Complement C3 (C3) in Rattus norvegicus

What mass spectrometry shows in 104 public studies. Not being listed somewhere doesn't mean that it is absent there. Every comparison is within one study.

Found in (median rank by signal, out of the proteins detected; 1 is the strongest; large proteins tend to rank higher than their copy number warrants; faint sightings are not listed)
- cerebrospinal fluid | no. 5 of 990 (1 study)
- thymus | no. 13 of 3800 (1 study)
- heart primordium | no. 22 of 7200 (1 study)
- right atrium | no. 21 of 5700 (1 study)
- left atrium | no. 21 of 5600 (1 study)
- skin | no. 8 of 780 (1 study)
- blood plasma | no. 5 of 230 (3 studies, 5 to 14)
- blood serum | no. 12 of 660 (2 studies)
- neurointermediate lobe of pituitary | no. 46 of 7400 (2 studies, 39 to 52)
- periodontal ligament | no. 12 of 190 (1 study)
- left ventricle | no. 72 of 5400 (1 study)
- PC12 cells | no. 62 of 3900 (1 study)
- cochlea | no. 48 of 2000 (1 study)
- bronchoalveolar lavage fluid | no. 25 of 470 (1 study)
- lung | no. 100 of 5100 (3 studies, 69 to 160)
- heart left ventricle | no. 87 of 3300 (5 studies, 36 to 540)
- right ventricle | no. 96 of 3200 (2 studies, 59 to 130)
- ovary | no. 100 of 2400 (1 study)
- biotube graft | no. 97 of 1600 (1 study)
- visual cortex | no. 110 of 1900 (1 study)
- liver microtissues | no. 96 of 880 (1 study)
- blood | no. 120 of 1400 (1 study)
- lateral septum | no. 220 of 3800 (1 study)
- heart ventricle | no. 170 of 2100 (1 study)
- saliva | no. 77 of 360 (1 study)
- trigeminal ganglion | no. 290 of 4800 (1 study)
- prostate | no. 260 of 3900 (1 study)
- heart | no. 200 of 2100 (13 studies, middle half 140 to 250)
- testis | no. 250 of 3000 (4 studies, 130 to 460)
- primitive heart tube | no. 410 of 7100 (1 study)
- liver | no. 280 of 3000 (14 studies, middle half 140 to 370)
- colon | no. 220 of 1800 (1 study)
- cerebellum molecular layer | no. 410 of 5100 (1 study)
- submandibular gland | no. 420 of 4700 (1 study)
- skeletal muscle | no. 320 of 2600 (2 studies, 310 to 330)
- cerebellar white matter | no. 470 of 4900 (1 study)
- tendon | no. 100 of 220 (1 study)
- medial prefrontal cortex | no. 480 of 4500 (1 study)
- kidney | no. 500 of 4000 (6 studies, 420 to 1300)
- muscle | no. 330 of 1400 (1 study)
- intestinal fluid | no. 190 of 480 (1 study)
- spleen | no. 460 of 2600 (1 study)
- frontal cortex | no. 730 of 5800 (2 studies, 230 to 1200)
- nucleus accumbens | no. 780 of 5900 (2 studies, 560 to 1000)
- brain | no. 620 of 3200 (9 studies, middle half 530 to 1200)
- gastrocnemius muscle | no. 250 of 400 (1 study)
- spinal cord | no. 950 of 5500 (4 studies, 720 to 2600)
- plantaris muscle | no. 460 of 1100 (1 study)
- urine | no. 630 of 1900 (1 study)
- glomerulus | no. 1300 of 6200 (1 study)
- hippocampus | no. 1100 of 4200 (8 studies, middle half 740 to 1400)
- primary hepatocytes | no. 880 of 2200 (1 study)
- medial amygdala | no. 1400 of 4500 (1 study)
- bone marrow mesenchymal stromal cells | no. 2000 of 7300 (1 study)
- cerebral cortex | no. 1700 of 3900 (1 study)
- kidney tubules | no. 2500 of 5900 (1 study)
- cardiomyocytes | no. 2200 of 4200 (2 studies, 1800 to 2500)
- cultured neuronal cells | no. 3700 of 6300 (1 study)

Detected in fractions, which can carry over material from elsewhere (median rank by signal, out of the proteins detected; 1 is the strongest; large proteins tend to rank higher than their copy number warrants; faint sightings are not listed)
- urine, extracellular vesicles | no. 16 of 410 (1 study)
- blood plasma, depleted of abundant proteins | no. 14 of 270 (3 studies, 4 to 18)
- cultured neuronal cells, culture medium | no. 73 of 2900 (1 study)
- right ventricle, mitochondria | no. 88 of 2500 (1 study)
- primary hepatocytes, culture medium | no. 49 of 720 (1 study)
- BxPC-3 cells, extracellular vesicles (Homo sapiens with Rattus norvegicus) | no. 120 of 960 (1 study)
- liver, microsomes | no. 290 of 5400 (1 study)
- juxtamedullary renal cortex, depleted of abundant proteins | no. 180 of 1500 (1 study)
- outer renal cortex, depleted of abundant proteins | no. 180 of 1500 (1 study)
- neonatal ventricular myocytes, culture medium | no. 160 of 620 (1 study)
- PC12 cells, culture medium | no. 280 of 1200 (1 study)
- frontal cortex, synaptosomes | no. 660 of 6700 (1 study)

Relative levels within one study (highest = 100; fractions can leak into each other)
- heart 100, lung 72, testis 56, liver 39, down to brain 6
- lung 100, skeletal muscle 27, kidney 25, testis 16
- testis 100, liver 90, kidney 64, brain 32

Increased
- trained Walker 256 tumour-bearing vs healthy sedentary control [blood serum of adult rats]: 1.7-fold (n=5)
- MCAO with 1 day reperfusion vs sham [right cerebral cortex of adult rats]: 2-fold (n=4)
- bile acid diet (1% w/w, 10 days) vs control diet [colonic epithelial cells isolated from male Wistar Munich rats]: 1.5-fold (n=5)
- doxorubicin vs saline [hearts of young Sprague-Dawley rats, males and females pooled]: 2.1-fold (n=6)
- 4 h after 13.5 min ischemia-reperfusion vs early time point, without preconditioning [left ventricular myocardium of adult male Sprague-Dawley rats]: 2.4-fold (n=8)
- NHE6 knockout vs wild type [hippocampus of young (1.5-month-old) male rats]: 1.3-fold (n=7)
- NHE6 knockout vs wild type [hippocampus of 8.5-month-old male rats]: 1.4-fold (n=7)
- 3 h after oleic acid vs before treatment [lung tissue of rats]: 4.6-fold (n=3)
- 6 h after oleic acid vs before treatment [lung tissue of rats]: 3.8-fold (n=3)
- 24 h after oleic acid vs before treatment [lung tissue of rats]: 2-fold (n=3)
- Tbx18 transduction vs GFP transduction [neonatal rat ventricular myocytes in culture]: 1.8-fold (n=5)
- cryoapplication spinal cord injury site vs intact (15 h) [spinal cord of adult Sprague-Dawley rats]: 7.2-fold (n=2)

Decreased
- thapsigargin 200 nM (16 h) vs untreated [rat INS-1E insulinoma cells]: 1.7-fold (n=2)
- thapsigargin 200 nM (24 h) vs untreated [rat INS-1E insulinoma cells]: 1.9-fold (n=2)
- 1 day of differentiation vs undifferentiated myoblasts [membrane-enriched fraction of rat L6 myoblast cell line differentiated into myotubes]: 3.8-fold (n=3)
- 3 days of differentiation vs undifferentiated myoblasts [membrane-enriched fraction of rat L6 myoblast cell line differentiated into myotubes]: 4-fold (n=3)
- 7-day myotubes vs undifferentiated myoblasts [membrane-enriched fraction of rat L6 myoblast cell line differentiated into myotubes]: 4.8-fold (n=3)

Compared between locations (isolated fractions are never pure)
- brain vs liver [Rattus norvegicus]: 3.2-fold lower (n=3)
- cardiac fibroblasts vs cardiomyocytes [Rattus norvegicus]: 3.1-fold lower (n=3)
- defect callus with scaffold vs contralateral bone, diabetic rats, 21 days [femoral bone tissue of rats]: 1.5-fold higher (n=4)
- kidney vs lung [Rattus norvegicus]: 2.6-fold lower (n=8, technical repeats)
- tubules vs glomeruli, after ex vivo perifusion [Rattus norvegicus]: 5.6-fold lower (n=3)
- left atrium vs left ventricle [heart tissue of rats]: 1.5-fold higher (n=3)
- liver vs brain [Rattus norvegicus]: 6-fold higher (n=8, technical repeats)
- lung vs kidney [Rattus norvegicus]: 3.7-fold higher (n=4)
- skeletal muscle vs liver, both fresh frozen [Rattus norvegicus]: 3-fold lower (n=4)
- skeletal muscle vs heart [Rattus norvegicus]: 2.6-fold lower (n=8, technical repeats)